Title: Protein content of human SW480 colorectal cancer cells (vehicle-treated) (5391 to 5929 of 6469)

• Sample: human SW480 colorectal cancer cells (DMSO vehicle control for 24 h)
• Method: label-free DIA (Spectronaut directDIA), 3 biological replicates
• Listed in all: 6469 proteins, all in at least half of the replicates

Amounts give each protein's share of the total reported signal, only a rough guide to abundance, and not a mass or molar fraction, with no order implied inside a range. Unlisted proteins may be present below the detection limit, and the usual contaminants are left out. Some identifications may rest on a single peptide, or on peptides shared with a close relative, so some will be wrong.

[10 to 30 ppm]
gene name	protein
ACBD5	Acyl-CoA-binding domain-containing protein 5
ANTXR1	Anthrax toxin receptor 1
AP5B1	AP-5 complex subunit beta-1
ARID4B	AT-rich interactive domain-containing protein 4B
ATM	Serine-protein kinase ATM
ATP6V0C	V-type proton ATPase 16 kDa proteolipid subunit c
B4GAT1	Beta-1,4-glucuronyltransferase 1
BIN3	Bridging integrator 3
BLOC1S5	Biogenesis of lysosome-related organelles complex 1 subunit 5
BORCS7	BLOC-1-related complex subunit 7
BRAP	BRCA1-associated protein
BRWD1	Bromodomain and WD repeat-containing protein 1
BST2	Bone marrow stromal antigen 2
BUB1B	Mitotic checkpoint serine/threonine-protein kinase BUB1 beta
CALCOCO1	Calcium-binding and coiled-coil domain-containing protein 1
CAMKK1	Calcium/calmodulin-dependent protein kinase kinase 1
CASKIN2	Caskin-2
CCM2	Cerebral cavernous malformations 2 protein
CDAN1	Codanin-1
CEP44	Centrosomal protein of 44 kDa
CEP85	Centrosomal protein of 85 kDa
CMIP	C-Maf-inducing protein
CNNM4	Metal transporter CNNM4
COG2	Conserved oligomeric Golgi complex subunit 2
CPEB4	Cytoplasmic polyadenylation element-binding protein 4
DAXX	Death domain-associated protein 6
DCP2	m7GpppN-mRNA hydrolase
DENND2B	DENN domain-containing protein 2B
DOCK6	Dedicator of cytokinesis protein 6
DYNLL2	Dynein light chain 2, cytoplasmic
ELAVL2	ELAV-like protein 2
EPC2	Enhancer of polycomb homolog 2
EPHA4	Ephrin type-A receptor 4
ERCC5	DNA excision repair protein ERCC-5
FAM76B	Protein FAM76B
GFER	FAD-linked sulfhydryl oxidase ALR
GPRIN1	G protein-regulated inducer of neurite outgrowth 1
GRIA1	Glutamate receptor 1
GTPBP3	5-taurinomethyluridine-[tRNA] synthase subunit GTPB3, mitochondrial
GXYLT1	Glucoside xylosyltransferase 1
HINT3	Adenosine 5'-monophosphoramidase HINT3
HPS3	BLOC-2 complex member HPS3
INO80C	INO80 complex subunit C
INPP5F	Phosphatidylinositide phosphatase SAC2
INTS12	Integrator complex subunit 12
KCNAB2	Voltage-gated potassium channel subunit beta-2
KIAA0319L	Dyslexia-associated protein KIAA0319-like protein
KIDINS220	Kinase D-interacting substrate of 220 kDa
KLHL11	Kelch-like protein 11
LDLRAP1	Low density lipoprotein receptor adapter protein 1
LIMCH1	LIM and calponin homology domains-containing protein 1
MAN1A2	Mannosyl-oligosaccharide 1,2-alpha-mannosidase IB
MANBA	Beta-mannosidase
MAP4K3	Mitogen-activated protein kinase kinase kinase kinase 3
MCM9	DNA helicase MCM9
MED14	Mediator of RNA polymerase II transcription subunit 14
MICU2	Calcium uptake protein 2, mitochondrial
MIER1	Mesoderm induction early response protein 1
MLLT11	Protein AF1q
MLST8	Target of rapamycin complex subunit LST8
MRPL40	Large ribosomal subunit protein mL40
NAA40	N-alpha-acetyltransferase 40
NAT1	Arylamine N-acetyltransferase 1
NEURL4	Neuralized-like protein 4
NKTR	NK-tumor recognition protein
NOA1	Nitric oxide-associated protein 1
PARD3	Partitioning defective 3 homolog
PCID2	PCI domain-containing protein 2
PDF	Peptide deformylase, mitochondrial
PEX16	Peroxisomal membrane protein PEX16
PHRF1	PHD and RING finger domain-containing protein 1
PIK3C3	Phosphatidylinositol 3-kinase catalytic subunit type 3
PLEKHA3	Pleckstrin homology domain-containing family A member 3
PLTP	Phospholipid transfer protein
PLXNB1	Plexin-B1
PRPSAP1	Phosphoribosyl pyrophosphate synthase-associated protein 1
PRXL2B	Prostamide/prostaglandin F synthase
PTPN3	Tyrosine-protein phosphatase non-receptor type 3
PTPRG	Receptor-type tyrosine-protein phosphatase gamma
RABGAP1L	Rab GTPase-activating protein 1-like
RBBP9	Serine hydrolase RBBP9
RNF10	E3 ubiquitin-protein ligase RNF10
RRAGC	Ras-related GTP-binding protein C
RSBN1	Lysine-specific demethylase 9
RUFY3	Protein RUFY3
SDE2	Splicing regulator SDE2
SEC11C	Signal peptidase complex catalytic subunit SEC11C
SERPINE1	Plasminogen activator inhibitor 1
SETD2	Histone-lysine N-methyltransferase SETD2
SLC38A10	Solute carrier family 38 member 10
SMPDL3A	Cyclic GMP-AMP phosphodiesterase SMPDL3A
SNX7	Sorting nexin-7
SPECC1	Cytospin-B
SQLE	Squalene monooxygenase
SYNJ2	Synaptojanin-2
TBC1D10A	TBC1 domain family member 10A
TCEA2	Transcription elongation factor A protein 2
TEAD1	Transcriptional enhancer factor TEF-1
TENM2	Teneurin-2
TIMMDC1	Complex I assembly factor TIMMDC1, mitochondrial
TJAP1	Tight junction-associated protein 1
TMEM131	Transmembrane protein 131
TNFAIP2	Tumor necrosis factor alpha-induced protein 2
TNFRSF19	Tumor necrosis factor receptor superfamily member 19
TNK1	Non-receptor tyrosine-protein kinase TNK1
TPRN	Taperin
TRIM24	Transcription intermediary factor 1-alpha
TRIT1	tRNA dimethylallyltransferase
TRMT11	tRNA (guanine(10)-N(2))-methyltransferase TRMT11
TRMT2B	tRNA (uracil-5-)-methyltransferase homolog B
UBR1	E3 ubiquitin-protein ligase UBR1
VPS72	Vacuolar protein sorting-associated protein 72 homolog
VWA8	von Willebrand factor A domain-containing protein 8
WDCP	WD repeat and coiled-coil-containing protein
WDTC1	WD and tetratricopeptide repeats protein 1
WNT5B	Protein Wnt-5b
ZKSCAN1	Zinc finger protein with KRAB and SCAN domains 1
ZNF22	Zinc finger protein 22
ZNF417/ZNF587	Zinc finger protein 417
ZNF740	Zinc finger protein 740
ZNF830	Zinc finger protein 830

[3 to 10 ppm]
symbol	description
ABCB11	Bile salt export pump
ABCC4	ATP-binding cassette sub-family C member 4
ABITRAM	Protein Abitram
ABL2	Tyrosine-protein kinase ABL2
ABTB2	Ankyrin repeat and BTB/POZ domain-containing protein 2
ACSF2	Medium-chain acyl-CoA ligase ACSF2, mitochondrial
ADAM19	Disintegrin and metalloproteinase domain-containing protein 19
ADCY3	Adenylate cyclase type 3
ADK	Adenosine kinase
AFF4	AF4/FMR2 family member 4
AGTPBP1	Cytosolic carboxypeptidase 1
AKAP10	A-kinase anchor protein 10, mitochondrial
ALG12	Dol-P-Man:Man(7)GlcNAc(2)-PP-Dol alpha-1,6-mannosyltransferase
ALKBH1	Nucleic acid dioxygenase ALKBH1
AMBRA1	Activating molecule in BECN1-regulated autophagy protein 1
AMOTL2	Angiomotin-like protein 2
ANAPC2	Anaphase-promoting complex subunit 2
ANGEL2	Protein angel homolog 2
ANKLE2	Ankyrin repeat and LEM domain-containing protein 2
ANKRD11	Ankyrin repeat domain-containing protein 11
ANKRD13A	Ankyrin repeat domain-containing protein 13A
ANO6	Anoctamin-6
ANXA9	Annexin A9
AP1S2	AP-1 complex subunit sigma-2
ARFGEF2	Brefeldin A-inhibited guanine nucleotide-exchange protein 2
ARHGAP10	Rho GTPase-activating protein 10
ARHGAP21	Rho GTPase-activating protein 21
ARHGEF11	Rho guanine nucleotide exchange factor 11
ARHGEF40	Rho guanine nucleotide exchange factor 40
ARHGEF5	Rho guanine nucleotide exchange factor 5
ARL14EP	ARL14 effector protein
ARMC9	LisH domain-containing protein ARMC9
ASAP1	Arf-GAP with SH3 domain, ANK repeat and PH domain-containing protein 1
ASXL2	Putative Polycomb group protein ASXL2
ATN1	Atrophin-1
ATP13A3	Cation-transporting ATPase
ATR	Serine/threonine-protein kinase ATR
B4GALT7	Beta-1,4-galactosyltransferase 7
BACH1	Transcription regulator protein BACH1
BCOR	BCL-6 corepressor
BCORL1	BCL-6 corepressor-like protein 1
BCR	Breakpoint cluster region protein
BICRA	BRD4-interacting chromatin-remodeling complex-associated protein
BLOC1S6	Biogenesis of lysosome-related organelles complex 1 subunit 6
BMAL1	Basic helix-loop-helix ARNT-like protein 1
BMP2K	BMP-2-inducible protein kinase
BMP4	Bone morphogenetic protein 4
BMP7	Bone morphogenetic protein 7
BRMS1L	Breast cancer metastasis-suppressor 1-like protein
BRSK2	Serine/threonine-protein kinase BRSK2
C19orf53	Leydig cell tumor 10 kDa protein homolog
C1orf198	Uncharacterized protein C1orf198
C3orf38	Uncharacterized protein C3orf38
C4A	Complement C4-A
CACHD1	VWFA and cache domain-containing protein 1
CAPN7	Calpain-7
CARMIL1	F-actin-uncapping protein LRRC16A
CASP2	Caspase-2
CASZ1	Zinc finger protein castor homolog 1
CCND3	G1/S-specific cyclin-D3
CCZ1B/CCZ1	Vacuolar fusion protein CCZ1 homolog B
CD82	CD82 antigen
CDK5RAP2	CDK5 regulatory subunit-associated protein 2
CDKN1C	Cyclin-dependent kinase inhibitor 1C
CDS2	Phosphatidate cytidylyltransferase 2
CDX2	Homeobox protein CDX-2
CEP112	Centrosomal protein of 112 kDa
CFAP298	Cilia- and flagella-associated protein 298
CFAP97	Cilia- and flagella-associated protein 97
CHD3	Chromodomain-helicase-DNA-binding protein 3
CHD7	Chromodomain-helicase-DNA-binding protein 7
CHN1	N-chimaerin
CHPF	Chondroitin sulfate synthase 2
CHPF2	Chondroitin sulfate glucuronyltransferase
CHRAC1	Chromatin accessibility complex protein 1
CLSPN	Claspin
CLYBL	Citramalyl-CoA lyase, mitochondrial
CMBL	Carboxymethylenebutenolidase homolog
CMC1	COX assembly mitochondrial protein homolog
CMC2	COX assembly mitochondrial protein
CNTN1	Contactin-1
COG8	Conserved oligomeric Golgi complex subunit 8
COLGALT2	Procollagen galactosyltransferase 2
COQ7	NADPH-dependent 3-demethoxyubiquinone 3-hydroxylase, mitochondrial
CRACR2A	EF-hand calcium-binding domain-containing protein 4B
CREBBP	CREB-binding protein
CRELD2	Protein disulfide isomerase CRELD2
CWC27	Spliceosome-associated protein CWC27 homolog
CXCL14	C-X-C motif chemokine 14
CYTH1	Cytohesin-1
DCAF11	DDB1- and CUL4-associated factor 11
DCBLD1	Discoidin, CUB and LCCL domain-containing protein 1
DCP1B	mRNA-decapping enzyme 1B
DDX11	ATP-dependent DNA helicase DDX11
DDX28	Probable ATP-dependent RNA helicase DDX28
DGCR8	Microprocessor complex subunit DGCR8
DHRS13	Dehydrogenase/reductase SDR family member 13
DHX40	Probable ATP-dependent RNA helicase DHX40
DIS3L	DIS3-like exonuclease 1
DNAJB14	DnaJ homolog subfamily B member 14
DNAJC17	DnaJ homolog subfamily C member 17
DNAJC21	DnaJ homolog subfamily C member 21
DNMT3B	DNA (cytosine-5)-methyltransferase 3B
DOCK8	Dedicator of cytokinesis protein 8
DROSHA	Ribonuclease 3
DSTYK	Dual serine/threonine and tyrosine protein kinase
DTNB/DTNA	Dystrobrevin beta
DYNC1I1	Cytoplasmic dynein 1 intermediate chain 1
DYNC2H1	Cytoplasmic dynein 2 heavy chain 1
DYNC2I2	Cytoplasmic dynein 2 intermediate chain 2
DYNLT3	Dynein light chain Tctex-type 3
EDEM3	ER degradation-enhancing alpha-mannosidase-like protein 3
EFR3A	Protein EFR3 homolog A
ELOVL1	Very long chain fatty acid elongase 1
EMSY	BRCA2-interacting transcriptional repressor EMSY
ERBIN	Erbin
ERCC4	DNA repair endonuclease XPF
ERCC6	DNA excision repair protein ERCC-6
ERVMER34-1	Endogenous retroviral envelope protein HEMO
ETFRF1	Electron transfer flavoprotein regulatory factor 1
ETV6	Transcription factor ETV6
FADS3	Fatty acid desaturase 3
FAM117A	Protein FAM117A
FAM174A	Membrane protein FAM174A
FAM234A	Protein FAM234A
FAM83G	Protein FAM83G
FANCG	Fanconi anemia group G protein
FARS2	Phenylalanine--tRNA ligase, mitochondrial
FCHO2	F-BAR domain only protein 2
FIG4	Polyphosphoinositide phosphatase
FIRRM	FIGNL1-interacting regulator of recombination and mitosis
FMN1	Formin-1
FYN	Tyrosine-protein kinase Fyn
GABRG2	Gamma-aminobutyric acid receptor subunit gamma-2
GALNT1	Polypeptide N-acetylgalactosaminyltransferase 1
GATD3	Glutamine amidotransferase-like class 1 domain-containing protein 3, mitochondrial
GMFG	Glia maturation factor gamma
GNG2	Guanine nucleotide-binding protein G(I)/G(S)/G(O) subunit gamma-2
GNG7	Guanine nucleotide-binding protein G(I)/G(S)/G(O) subunit gamma-7
GNPAT	Dihydroxyacetone phosphate acyltransferase
GOLGA1	Golgin subfamily A member 1
GPATCH2	G patch domain-containing protein 2
GRAMD1A	Protein Aster-A
GTPBP2	GTP-binding protein 2
GULP1	PTB domain-containing engulfment adapter protein 1
GZF1	GDNF-inducible zinc finger protein 1
HCLS1	Hematopoietic lineage cell-specific protein
HEATR5A	HEAT repeat-containing protein 5A
HEATR5B	HEAT repeat-containing protein 5B
HELB	DNA helicase B
HELZ	Probable helicase with zinc finger domain
HGF	Hepatocyte growth factor
HMG20A	High mobility group protein 20A
HOMER1	Homer protein homolog 1
HYCC1	Hyccin
IFT172	Intraflagellar transport protein 172 homolog
IFT56	Intraflagellar transport protein 56
IFT74	Intraflagellar transport protein 74 homolog
IFT80	Intraflagellar transport protein 80 homolog
IL6ST	Interleukin-6 receptor subunit beta
ING1	Inhibitor of growth protein 1
INPP5B	Type II inositol 1,4,5-trisphosphate 5-phosphatase
INTS2	Integrator complex subunit 2
IPO13	Importin-13
IQSEC1	IQ motif and SEC7 domain-containing protein 1
IRS1	Insulin receptor substrate 1
ITFG1	T-cell immunomodulatory protein
KANSL1	KAT8 regulatory NSL complex subunit 1
KANSL2	KAT8 regulatory NSL complex subunit 2
KANSL3	KAT8 regulatory NSL complex subunit 3
KBTBD6	Kelch repeat and BTB domain-containing protein 6
KCTD5	BTB/POZ domain-containing protein KCTD5
KDELR1	ER lumen protein-retaining receptor 1
KDM3A	Lysine-specific demethylase 3A
KDM4A	Lysine-specific demethylase 4A
KDM4C	Lysine-specific demethylase 4C
KIAA1671	Uncharacterized protein KIAA1671
KIFAP3	Kinesin-associated protein 3
KIFC3	Kinesin-like protein KIFC3
KLF5	Krueppel-like factor 5
KLHL24	Kelch-like protein 24
KPTN	KICSTOR complex protein kaptin
LCP2	Lymphocyte cytosolic protein 2
LDB1	LIM domain-binding protein 1
LIMD1	LIM domain-containing protein 1
LIMD2	LIM domain-containing protein 2
LNX1	E3 ubiquitin-protein ligase LNX
LPIN1	Phosphatidate phosphatase LPIN1
LRRC1	Leucine-rich repeat-containing protein 1
LTN1	E3 ubiquitin-protein ligase listerin
LYRM2	LYR motif-containing protein 2
MAFF	Transcription factor MafF
MAN1A1	Mannosyl-oligosaccharide 1,2-alpha-mannosidase IA
MAN2A2	Alpha-mannosidase 2x
MAN2B2	Epididymis-specific alpha-mannosidase
MAPK7	Mitogen-activated protein kinase 7
MARS2	Methionine--tRNA ligase, mitochondrial
MBOAT2	Membrane-bound glycerophospholipid O-acyltransferase 2
MCUB	Calcium uniporter regulatory subunit MCUb, mitochondrial
MED1	Mediator of RNA polymerase II transcription subunit 1
MED13	Mediator of RNA polymerase II transcription subunit 13
MED19	Mediator of RNA polymerase II transcription subunit 19
MEF2D	Myocyte-specific enhancer factor 2D
METTL15	12S rRNA N(4)-cytidine methyltransferase METTL15
MGMT	Methylated-DNA--protein-cysteine methyltransferase
MICOS10	MICOS complex subunit MIC10
MIX23	Protein MIX23
MKLN1	Muskelin
MLLT3	Protein AF-9
MND1	Meiotic nuclear division protein 1 homolog
MON2	Protein MON2 homolog
MPHOSPH10	U3 small nucleolar ribonucleoprotein protein MPP10
MROH1	Maestro heat-like repeat-containing protein family member 1
MRPS35	Small ribosomal subunit protein mS35
MSANTD2	Myb/SANT-like DNA-binding domain-containing protein 2
MSL1	Male-specific lethal 1 homolog
MT-CYB	Cytochrome b
MT-ND4	NADH-ubiquinone oxidoreductase chain 4
MTG2	Mitochondrial ribosome-associated GTPase 2
MTHFR	Methylenetetrahydrofolate reductase (NADPH)
MTMR14	Phosphatidylinositol-3,5-bisphosphate 3-phosphatase MTMR14
MTMR2	Phosphatidylinositol-3,5-bisphosphate 3-phosphatase MTMR2
MTMR9	Myotubularin-related protein 9
MTR	Methionine synthase
MTSS1	Protein MTSS 1
MYBPH	Myosin-binding protein H
MYCBP2	E3 ubiquitin-protein ligase MYCBP2
MYORG	Myogenesis-regulating glycosidase
NARF	Nuclear prelamin A recognition factor
NDFIP1	NEDD4 family-interacting protein 1
NDUFAF1	Complex I intermediate-associated protein 30, mitochondrial
NEDD8	Ubiquitin-like protein NEDD8
NEK3	Serine/threonine-protein kinase Nek3
NEO1	Neogenin
NHEJ1	Non-homologous end-joining factor 1
NHSL3	NHS-like protein 3
NIPBL	Nipped-B-like protein
NISCH	Nischarin
NKAPD1	Uncharacterized protein NKAPD1
NMT2	Glycylpeptide N-tetradecanoyltransferase 2
NOS2	Nitric oxide synthase, inducible
NPHS2	Podocin
NRP1	Neuropilin-1
NSD1	Histone-lysine N-methyltransferase, H3 lysine-36 specific
NTM	Neurotrimin
NUBPL	Iron-sulfur cluster transfer protein NUBPL
NXF3	Nuclear RNA export factor 3
OPA3	Optic atrophy 3 protein
OSBPL11	Oxysterol-binding protein-related protein 11
OSBPL1A	Oxysterol-binding protein-related protein 1
OSBPL6	Oxysterol-binding protein-related protein 6
P3H2	Prolyl 3-hydroxylase 2
PACC1	Proton-activated chloride channel
PALLD	Palladin
PANX1	Pannexin-1
PARL	Presenilin-associated rhomboid-like protein, mitochondrial
PAX6	Paired box protein Pax-6
PAXX	Protein PAXX
PDPK1	3-phosphoinositide-dependent protein kinase 1
PDRG1	p53 and DNA damage-regulated protein 1
PEX3	Peroxisomal biogenesis factor 3
PHLDA2	Pleckstrin homology-like domain family A member 2
PHLDB3	Pleckstrin homology-like domain family B member 3
PIAS1	E3 SUMO-protein ligase PIAS1
PIAS4	E3 SUMO-protein ligase PIAS4
PIK3CB	Phosphatidylinositol 4,5-bisphosphate 3-kinase catalytic subunit beta isoform
PIP4P1	Type 1 phosphatidylinositol 4,5-bisphosphate 4-phosphatase
PJA1	E3 ubiquitin-protein ligase Praja-1
PLBD1	Phospholipase B-like 1
PLCB2	1-phosphatidylinositol 4,5-bisphosphate phosphodiesterase beta-2
PLPP6	Polyisoprenoid diphosphate/phosphate phosphohydrolase PLPP6
PMM1	Phosphomannomutase 1
POGZ	Pogo transposable element with ZNF domain
POLG	DNA polymerase subunit gamma-1
POMK	Protein O-mannose kinase
POT1	Protection of telomeres protein 1
PPFIA3	Liprin-alpha-3
PPIP5K1	Inositol hexakisphosphate and diphosphoinositol-pentakisphosphate kinase 1
PPM1H	Protein phosphatase 1H
PPP1R11	E3 ubiquitin-protein ligase PPP1R11
PPP1R2	Protein phosphatase inhibitor 2
PPP1R37	Protein phosphatase 1 regulatory subunit 37
PPP2R2D	Serine/threonine-protein phosphatase 2A 55 kDa regulatory subunit B delta isoform
PPP6R2	Serine/threonine-protein phosphatase 6 regulatory subunit 2
PPTC7	Protein phosphatase PTC7 homolog
PRDM2	PR domain zinc finger protein 2
PRMT9	Protein arginine N-methyltransferase 9
PRNP	Major prion protein
PSG5	Pregnancy-specific beta-1-glycoprotein 5
PSTPIP2	Proline-serine-threonine phosphatase-interacting protein 2
PTBP2	Polypyrimidine tract-binding protein 2
PTCD2	Pentatricopeptide repeat-containing protein 2, mitochondrial
PTOV1	Prostate tumor-overexpressed gene 1 protein
PTPN9	Tyrosine-protein phosphatase non-receptor type 9
PTPRE	Receptor-type tyrosine-protein phosphatase epsilon
PUSL1	tRNA pseudouridine synthase-like 1
PWWP2A	PWWP domain-containing protein 2A
RALGAPA2	Ral GTPase-activating protein subunit alpha-2
RAMAC	RNA guanine-N7 methyltransferase activating subunit
RANBP6	Ran-binding protein 6
RAP2C	Ras-related protein Rap-2c
RAPGEF1	Rap guanine nucleotide exchange factor 1
RASA1	Ras GTPase-activating protein 1
RASA2	Ras GTPase-activating protein 2
RASAL2	Ras GTPase-activating protein nGAP
RASSF3	Ras association domain-containing protein 3
RASSF8	Ras association domain-containing protein 8
RBM19	Probable RNA-binding protein 19
RBM24/RBM38	RNA-binding protein 24
RBM45	RNA-binding protein 45
RBSN	Rabenosyn-5
RECQL4	ATP-dependent DNA helicase Q4
RELL1	RELT-like protein 1
RERE	Arginine-glutamic acid dipeptide repeats protein
RGP1	RAB6A-GEF complex partner protein 2
RHOBTB3	Rho-related BTB domain-containing protein 3
RIC8B	Chaperone Ric-8B
RILPL1	RILP-like protein 1
RNF216	E3 ubiquitin-protein ligase RNF216
ROBO1	Roundabout homolog 1
RRP36	Ribosomal RNA processing protein 36 homolog
RTN1	Reticulon-1
RWDD2B	RWD domain-containing protein 2B
RXRA	Retinoic acid receptor RXR-alpha
RYBP	RING1 and YY1-binding protein
S100P	Protein S100-P
SAMD4A	Protein Smaug homolog 1
SAMD4B	Protein Smaug homolog 2
SELENOS	Selenoprotein S
SENP1	Sentrin-specific protease 1
SERAC1	Protein SERAC1
SERINC3	Serine incorporator 3
SERPINB7	Serpin B7
SESN3	Sestrin-3
SESTD1	SEC14 domain and spectrin repeat-containing protein 1
SGTB	Small glutamine-rich tetratricopeptide repeat-containing protein beta
SH2B1	SH2B adapter protein 1
SH3PXD2A	SH3 and PX domain-containing protein 2A
SHOC2	Leucine-rich repeat protein SHOC-2
SIX4	Homeobox protein SIX4
SKA3	Spindle and kinetochore-associated protein 3
SLC16A6	Monocarboxylate transporter 7
SLC20A2	Sodium-dependent phosphate transporter 2
SLC25A17	Peroxisomal membrane protein PMP34
SLC25A25	Mitochondrial adenyl nucleotide antiporter SLC25A25
SLC27A1	Long-chain fatty acid transport protein 1
SLC35F6	Solute carrier family 35 member F6
SLC4A2	Anion exchange protein 2
SLC9A1	Sodium/hydrogen exchanger 1
SMC6	Structural maintenance of chromosomes protein 6
SMG5	Nonsense-mediated mRNA decay factor SMG5
SMIM1	Small integral membrane protein 1
SNX19	Sorting nexin-19
SP3	Transcription factor Sp3
SPATA20	Spermatogenesis-associated protein 20
SPTBN2	Spectrin beta chain, non-erythrocytic 2
SPTY2D1	Protein SPT2 homolog
ST3GAL4	CMP-N-acetylneuraminate-beta-galactosamide-alpha-2,3-sialyltransferase 4
STARD3	StAR-related lipid transfer protein 3
STX16	Syntaxin-16
SUFU	Suppressor of fused homolog
SULT1C4	Sulfotransferase 1C4
SUMF1	Formylglycine-generating enzyme
TAF5	Transcription initiation factor TFIID subunit 5
TCP11L1	T-complex protein 11-like protein 1
TDRD7	Tudor domain-containing protein 7
TFAP2D	Transcription factor AP-2-delta
TGFB2	Transforming growth factor beta-2 proprotein
THAP12	52 kDa repressor of the inhibitor of the protein kinase
TLK1	Serine/threonine-protein kinase tousled-like 1
TMEM102	Transmembrane protein 102
TMEM167A	Protein kish-A
TMEM263	Transmembrane protein 263
TNIP2	TNFAIP3-interacting protein 2
TOP1MT	DNA topoisomerase I, mitochondrial
TRAPPC10	Trafficking protein particle complex subunit 10
TRIM15	E3 ubiquitin-protein ligase TRIM15
TSPAN11	Tetraspanin-11
TSPAN9	Tetraspanin-9
TTC14	Tetratricopeptide repeat protein 14
TTC17	Tetratricopeptide repeat protein 17
TTC21B	Tetratricopeptide repeat protein 21B
TTC33	Tetratricopeptide repeat protein 33
TTC39C	Tetratricopeptide repeat protein 39C
TUBGCP6	Gamma-tubulin complex component 6
TYW1	S-adenosyl-L-methionine-dependent tRNA 4-demethylwyosine synthase TYW1
UBE3D	E3 ubiquitin-protein ligase E3D
UBTD2	Ubiquitin domain-containing protein 2
UBXN6	UBX domain-containing protein 6
ULK3	Serine/threonine-protein kinase ULK3
UNC13B	Protein unc-13 homolog B
URGCP	Up-regulator of cell proliferation
UVSSA	UV-stimulated scaffold protein A
VARS2	Valine--tRNA ligase, mitochondrial
VKORC1L1	Vitamin K epoxide reductase complex subunit 1-like protein 1
VPS26C	Vacuolar protein sorting-associated protein 26C
VRK3	Serine/threonine-protein kinase VRK3
WASF3	Actin-binding protein WASF3
WASH6P	WAS protein family homolog 6
WDR62	WD repeat-containing protein 62
WDSUB1	WD repeat, SAM and U-box domain-containing protein 1
YIPF3	Protein YIPF3
ZC2HC1A	Zinc finger C2HC domain-containing protein 1A
ZFYVE21	Zinc finger FYVE domain-containing protein 21
ZMYM4	Zinc finger MYM-type protein 4
ZNF217	Zinc finger protein 217
ZNF281	Zinc finger protein 281
ZNF292	Zinc finger protein 292
ZNF318	Zinc finger protein 318
ZNF432/ZNF33A/ZNF33B/…	Zinc finger protein 432
ZNF518A	Zinc finger protein 518A
ZNF532	Zinc finger protein 532
ZNF574	Zinc finger protein 574
ZNF608	Zinc finger protein 608
ZNF609	Zinc finger protein 609
ZNF644	Zinc finger protein 644
ZNF709	Zinc finger protein 709
ZSWIM8	Zinc finger SWIM domain-containing protein 8